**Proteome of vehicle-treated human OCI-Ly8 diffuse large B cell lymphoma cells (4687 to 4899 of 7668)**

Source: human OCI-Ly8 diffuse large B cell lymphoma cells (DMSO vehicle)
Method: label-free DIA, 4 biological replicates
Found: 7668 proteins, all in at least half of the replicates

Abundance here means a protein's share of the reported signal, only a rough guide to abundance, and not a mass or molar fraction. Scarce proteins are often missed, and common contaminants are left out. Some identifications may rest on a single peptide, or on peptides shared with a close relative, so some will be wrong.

COIL, Coilin: 9.7 ppm
ZNF146, Zinc finger protein OZF: 9.7 ppm
NKTR, NK-tumor recognition protein: 9.7 ppm
PDPK1, 3-phosphoinositide-dependent protein kinase 1: 9.7 ppm
ZBTB33, Transcriptional regulator Kaiso: 9.7 ppm
ACADSB, Short/branched chain specific acyl-CoA dehydrogenase, mitochondrial: 9.7 ppm
RARS2, Probable arginine--tRNA ligase, mitochondrial: 9.7 ppm
WDR45B, WD repeat domain phosphoinositide-interacting protein 3: 9.7 ppm
FCHO1, F-BAR domain only protein 1: 9.7 ppm
RPTOR, Regulatory-associated protein of mTOR: 9.7 ppm
SARS2, Serine--tRNA ligase, mitochondrial: 9.7 ppm
PTCD1, Pentatricopeptide repeat-containing protein 1, mitochondrial: 9.7 ppm
RGS19/RGS17/RGS20, Regulator of G-protein signaling 19: 9.6 ppm
HIF1AN, Hypoxia-inducible factor 1-alpha inhibitor: 9.6 ppm
GALE, UDP-glucose 4-epimerase: 9.6 ppm
PGS1, CDP-diacylglycerol--glycerol-3-phosphate 3-phosphatidyltransferase, mitochondrial: 9.6 ppm
SLC20A1, Sodium-dependent phosphate transporter 1: 9.6 ppm
RALGPS2, Ras-specific guanine nucleotide-releasing factor RalGPS2: 9.6 ppm
YIPF3, Protein YIPF3: 9.6 ppm
PHKG2, Phosphorylase b kinase gamma catalytic chain, liver/testis isoform: 9.6 ppm
TAF5, Transcription initiation factor TFIID subunit 5: 9.6 ppm
RABGAP1L, Rab GTPase-activating protein 1-like: 9.6 ppm
DDX55, ATP-dependent RNA helicase DDX55: 9.6 ppm
PPFIBP2/PPFIBP1, Liprin-beta-2: 9.6 ppm
CHD2, Chromodomain-helicase-DNA-binding protein 2: 9.6 ppm
B4GALT1, Beta-1,4-galactosyltransferase 1: 9.6 ppm
LRCH1, Leucine-rich repeat and calponin homology domain-containing protein 1: 9.5 ppm
SENP1, Sentrin-specific protease 1: 9.5 ppm
CCM2, Cerebral cavernous malformations 2 protein: 9.5 ppm
CEP76, Centrosomal protein of 76 kDa: 9.5 ppm
STX16, Syntaxin-16: 9.5 ppm
SMARCAL1, SWI/SNF-related matrix-associated actin-dependent regulator of chromatin subfamily A-like protein 1: 9.5 ppm
SIRT6, NAD-dependent protein deacylase sirtuin-6: 9.5 ppm
CLIP1, CAP-Gly domain-containing linker protein 1: 9.5 ppm
CRADD, Death domain-containing protein CRADD: 9.5 ppm
DMAC2L, ATP synthase subunit s, mitochondrial: 9.5 ppm
RSL24D1, Probable ribosome biogenesis protein RLP24: 9.5 ppm
LRIF1, Ligand-dependent nuclear receptor-interacting factor 1: 9.4 ppm
RIC8B, Chaperone Ric-8B: 9.4 ppm
ABI2, Abl interactor 2: 9.4 ppm
RAB29, Ras-related protein Rab-7L1: 9.4 ppm
NOL12, Nucleolar protein 12: 9.4 ppm
NR3C1, Glucocorticoid receptor: 9.4 ppm
STK38L, Serine/threonine-protein kinase 38-like: 9.4 ppm
ATXN3, Ataxin-3: 9.4 ppm
L3MBTL3, Lethal(3)malignant brain tumor-like protein 3: 9.4 ppm
SNRNP27, U4/U6.U5 small nuclear ribonucleoprotein 27 kDa protein: 9.4 ppm
UFSP2, Ufm1-specific protease 2: 9.4 ppm
SNX29/SNX29P2, Sorting nexin-29: 9.4 ppm
RIOK2, Serine/threonine-protein kinase RIO2: 9.4 ppm
MPP1, 55 kDa erythrocyte membrane protein: 9.4 ppm
C1orf174, UPF0688 protein C1orf174: 9.3 ppm
MANBAL, Protein MANBAL: 9.3 ppm
GBA1, Lysosomal acid glucosylceramidase: 9.3 ppm
ALG11, GDP-Man:Man(3)GlcNAc(2)-PP-Dol alpha-1,2-mannosyltransferase: 9.3 ppm
TOM1, Target of Myb1 membrane trafficking protein: 9.3 ppm
ATF7IP, Activating transcription factor 7-interacting protein 1: 9.3 ppm
GBP1, Guanylate-binding protein 1: 9.3 ppm
NXT1, NTF2-related export protein 1: 9.3 ppm
SLC7A6OS, Probable RNA polymerase II nuclear localization protein SLC7A6OS: 9.3 ppm
AUTS2, Autism susceptibility gene 2 protein: 9.3 ppm
MITD1, MIT domain-containing protein 1: 9.3 ppm
DOHH, Deoxyhypusine hydroxylase: 9.3 ppm
DCAF8, DDB1- and CUL4-associated factor 8: 9.3 ppm
CDS2, Phosphatidate cytidylyltransferase 2: 9.3 ppm
HAUS5, HAUS augmin-like complex subunit 5: 9.3 ppm
MAFG/MAFK, Transcription factor MafG: 9.2 ppm
SLC7A6, Y+L amino acid transporter 2: 9.2 ppm
STK17A, Serine/threonine-protein kinase 17A: 9.2 ppm
RPL26L1, Ribosomal protein uL24-like: 9.2 ppm
BLK, Tyrosine-protein kinase Blk: 9.2 ppm
TIMM22, Mitochondrial import inner membrane translocase subunit Tim22: 9.2 ppm
DIAPH2, Protein diaphanous homolog 2: 9.2 ppm
KLC2, Kinesin light chain 2: 9.2 ppm
MAGED1, Melanoma-associated antigen D1: 9.2 ppm
ANKRD40, Ankyrin repeat domain-containing protein 40: 9.2 ppm
PFKFB3, 6-phosphofructo-2-kinase/fructose-2,6-bisphosphatase 3: 9.2 ppm
OTUD5, OTU domain-containing protein 5: 9.2 ppm
EXOSC1, Exosome complex component CSL4: 9.2 ppm
WDR62, WD repeat-containing protein 62: 9.2 ppm
ERI1, 3'-5' exoribonuclease 1: 9.2 ppm
SCFD2, Sec1 family domain-containing protein 2: 9.1 ppm
RPS6KB2, Ribosomal protein S6 kinase beta-2: 9.1 ppm
PTPMT1, Phosphatidylglycerophosphatase and protein-tyrosine phosphatase 1: 9.1 ppm
PER2, Period circadian protein homolog 2: 9.1 ppm, seen in 2 of 4
NLRP1, NACHT, LRR and PYD domains-containing protein 1: 9.1 ppm
SPRYD7, SPRY domain-containing protein 7: 9.1 ppm
NQO2, Ribosyldihydronicotinamide dehydrogenase [quinone]: 9.1 ppm
MTCL2, Microtubule cross-linking factor 2: 9.1 ppm
ERCC1, DNA excision repair protein ERCC-1: 9.1 ppm
PDP1, [Pyruvate dehydrogenase [acetyl-transferring]]-phosphatase 1, mitochondrial: 9.1 ppm
MAFK, Transcription factor MafK: 9.1 ppm
MCUR1, Mitochondrial calcium uniporter regulator 1: 9.1 ppm
RAPGEF6, Rap guanine nucleotide exchange factor 6: 9.1 ppm
NFATC2IP, NFATC2-interacting protein: 9.1 ppm
NDUFA3, NADH dehydrogenase [ubiquinone] 1 alpha subcomplex subunit 3: 9.1 ppm
UBE2C, Ubiquitin-conjugating enzyme E2 C: 9.1 ppm
DCAF16, DDB1- and CUL4-associated factor 16: 9.1 ppm
ZC3H7B, Zinc finger CCCH domain-containing protein 7B: 9.1 ppm
TAF8, Transcription initiation factor TFIID subunit 8: 9.1 ppm
WIPI2, WD repeat domain phosphoinositide-interacting protein 2: 9.1 ppm
PARL, Presenilin-associated rhomboid-like protein, mitochondrial: 9.1 ppm
UNG, Uracil-DNA glycosylase: 9.1 ppm
WNK3/WNK2, Serine/threonine-protein kinase WNK3: 9.1 ppm
CEP78, Centrosomal protein of 78 kDa: 9.1 ppm
MASTL, Serine/threonine-protein kinase greatwall: 9 ppm
PCDHGC3, Protocadherin gamma-C3: 9 ppm
SBF1, Myotubularin-related protein 5: 9 ppm
LIPA, Lysosomal acid lipase/cholesteryl ester hydrolase: 9 ppm
RIPK1, Receptor-interacting serine/threonine-protein kinase 1: 9 ppm
PFDN4, Prefoldin subunit 4: 9 ppm
RNF141, RING finger protein 141: 9 ppm
CCDC88C, Protein Daple: 9 ppm
D2HGDH, D-2-hydroxyglutarate dehydrogenase, mitochondrial: 9 ppm
RBBP9, Serine hydrolase RBBP9: 9 ppm
COG3, Conserved oligomeric Golgi complex subunit 3: 9 ppm
ABCC1, Multidrug resistance-associated protein 1: 9 ppm
MELTF, Melanotransferrin: 9 ppm
ZNF362/ZNF384, Zinc finger protein 362: 9 ppm
TAF7, Transcription initiation factor TFIID subunit 7: 9 ppm
ZNG1B, Zinc-regulated GTPase metalloprotein activator 1B: 9 ppm
AIDA, Axin interactor, dorsalization-associated protein: 9 ppm
TRAPPC1, Trafficking protein particle complex subunit 1: 9 ppm
FRMD8, FERM domain-containing protein 8: 8.9 ppm
TDRKH, Tudor and KH domain-containing protein: 8.9 ppm
JMJD1C, Probable JmjC domain-containing histone demethylation protein 2C: 8.9 ppm
MFN1, Mitofusin-1: 8.9 ppm
TMED3, Transmembrane emp24 domain-containing protein 3: 8.9 ppm
CALCOCO1, Calcium-binding and coiled-coil domain-containing protein 1: 8.9 ppm
LMAN2L, VIP36-like protein: 8.9 ppm
MTMR6, Phosphatidylinositol-3,5-bisphosphate 3-phosphatase MTMR6: 8.9 ppm
ACY3, N-acyl-aromatic-L-amino acid amidohydrolase (carboxylate-forming): 8.9 ppm
MAP3K3, Mitogen-activated protein kinase kinase kinase 3: 8.9 ppm
TXNL4B, Thioredoxin-like protein 4B: 8.9 ppm
VPS39, Vam6/Vps39-like protein: 8.9 ppm
MICU1, Calcium uptake protein 1, mitochondrial: 8.9 ppm
CENATAC, Centrosomal AT-AC splicing factor: 8.9 ppm
KIF16B, Kinesin-like protein KIF16B: 8.9 ppm
TRIM11, E3 ubiquitin-protein ligase TRIM11: 8.8 ppm
ZNF581, Zinc finger protein 581: 8.8 ppm
AKR1B10/AKR1B15, Aldo-keto reductase family 1 member B10: 8.8 ppm
CDK5RAP2, CDK5 regulatory subunit-associated protein 2: 8.8 ppm
PRKD2, Serine/threonine-protein kinase D2: 8.8 ppm
GNB4, Guanine nucleotide-binding protein subunit beta-4: 8.8 ppm
SMIM12, Small integral membrane protein 12: 8.8 ppm
UBL7, Ubiquitin-like protein 7: 8.8 ppm
RMI1, RecQ-mediated genome instability protein 1: 8.8 ppm
GCC2, GRIP and coiled-coil domain-containing protein 2: 8.8 ppm
MED14, Mediator of RNA polymerase II transcription subunit 14: 8.8 ppm
MSMO1, Methylsterol monooxygenase 1: 8.8 ppm
SMG7, Nonsense-mediated mRNA decay factor SMG7: 8.8 ppm
TRIM26, Tripartite motif-containing protein 26: 8.8 ppm
SELENOS, Selenoprotein S: 8.8 ppm
CHP1, Calcineurin B homologous protein 1: 8.8 ppm
PLEKHB2, Pleckstrin homology domain-containing family B member 2: 8.8 ppm, seen in 3 of 4
SLC25A29, Mitochondrial basic amino acids transporter: 8.8 ppm
FAM133B/FAM133A, Protein FAM133B: 8.8 ppm
ODR4, Protein odr-4 homolog: 8.8 ppm
L3MBTL2, Lethal(3)malignant brain tumor-like protein 2: 8.7 ppm
NACC1, Nucleus accumbens-associated protein 1: 8.7 ppm
NF2, Merlin: 8.7 ppm
ITGB7, Integrin beta-7: 8.7 ppm
NEURL4, Neuralized-like protein 4: 8.7 ppm
PANK2/PANK3, Pantothenate kinase 2, mitochondrial: 8.7 ppm
LRP10, Low-density lipoprotein receptor-related protein 10: 8.7 ppm
ADO, 2-aminoethanethiol dioxygenase: 8.7 ppm
THEMIS2, Protein THEMIS2: 8.7 ppm
CENPA, Histone H3-like centromeric protein A: 8.7 ppm
RIPK2, Receptor-interacting serine/threonine-protein kinase 2: 8.7 ppm
TAF12, Transcription initiation factor TFIID subunit 12: 8.7 ppm
PAN3, PAN2-PAN3 deadenylation complex subunit PAN3: 8.7 ppm
PPP3R1, Calcineurin subunit B type 1: 8.7 ppm
NADK, NAD kinase: 8.7 ppm
LAPTM4A, Lysosomal-associated transmembrane protein 4A: 8.7 ppm
FBXO7, F-box only protein 7: 8.7 ppm
SIT1, Signaling threshold-regulating transmembrane adapter 1: 8.7 ppm
VMA12, Vacuolar ATPase assembly protein VMA12: 8.7 ppm
E2F5, Transcription factor E2F5: 8.7 ppm
ERLEC1, Endoplasmic reticulum lectin 1: 8.7 ppm
NCOA3, Nuclear receptor coactivator 3: 8.7 ppm
ZYG11B, Protein zyg-11 homolog B: 8.7 ppm
PARP10, Protein mono-ADP-ribosyltransferase PARP10: 8.7 ppm
COPS7A, COP9 signalosome complex subunit 7a: 8.6 ppm
NDOR1, NADPH-dependent diflavin oxidoreductase 1: 8.6 ppm
CARMIL2, Capping protein, Arp2/3 and myosin-I linker protein 2: 8.6 ppm
CHN2, Beta-chimaerin: 8.6 ppm
ATG12, Ubiquitin-like protein ATG12: 8.6 ppm
GLCCI1, Glucocorticoid-induced transcript 1 protein: 8.6 ppm
RREB1, Ras-responsive element-binding protein 1: 8.6 ppm
DNAJB4, DnaJ homolog subfamily B member 4: 8.6 ppm
EYA3, Protein phosphatase EYA3: 8.6 ppm
TIMM8B, Mitochondrial import inner membrane translocase subunit Tim8 B: 8.6 ppm
MKRN2, E3 ubiquitin-protein ligase makorin-2: 8.6 ppm
SMG1, Serine/threonine-protein kinase SMG1: 8.6 ppm
FAM193A, Protein FAM193A: 8.6 ppm
ZFAND6, AN1-type zinc finger protein 6: 8.6 ppm
CDKN3, Cyclin-dependent kinase inhibitor 3: 8.5 ppm
CDC6, Cell division control protein 6 homolog: 8.5 ppm
PEX12, Peroxisome assembly protein 12: 8.5 ppm
UCKL1, Uridine-cytidine kinase-like 1: 8.5 ppm
MEF2B, Myocyte-specific enhancer factor 2B: 8.5 ppm
ZNF148, Zinc finger protein 148: 8.5 ppm
ALDH3A2, Aldehyde dehydrogenase family 3 member A2: 8.5 ppm
RPUSD3, Mitochondrial mRNA pseudouridine synthase RPUSD3: 8.5 ppm
CNNM3, Metal transporter CNNM3: 8.5 ppm
ARMH3, Armadillo-like helical domain-containing protein 3: 8.5 ppm
APAF1, Apoptotic protease-activating factor 1: 8.5 ppm
PAN2, PAN2-PAN3 deadenylation complex catalytic subunit PAN2: 8.5 ppm
CACTIN, Splicing factor Cactin: 8.4 ppm
GNB1L, Guanine nucleotide-binding protein subunit beta-like protein 1: 8.4 ppm
BAD, Bcl2-associated agonist of cell death: 8.4 ppm
ZEB2, Zinc finger E-box-binding homeobox 2: 8.4 ppm
PCNT, Pericentrin: 8.4 ppm